# OPR8 (12-oxo-phytodienoic acid reductase) in Zea mays

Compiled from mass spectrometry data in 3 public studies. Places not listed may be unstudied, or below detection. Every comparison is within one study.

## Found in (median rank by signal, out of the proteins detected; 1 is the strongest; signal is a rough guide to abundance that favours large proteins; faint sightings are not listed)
• root  no. 1500 of 5200 (1 study)
• leaf  no. 840 of 1500 (1 study)

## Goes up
• RuBisCO-depleted leaf extracts of maize inbred B73 | drought (10 days) vs well-watered, in inbred B73 | 2.1× (n=3)
• leaves of popcorn maize seedlings of the osmotic-tolerant inbred line 1824-2 | PEG osmotic stress vs control in tolerant line | 1.7× (n=3)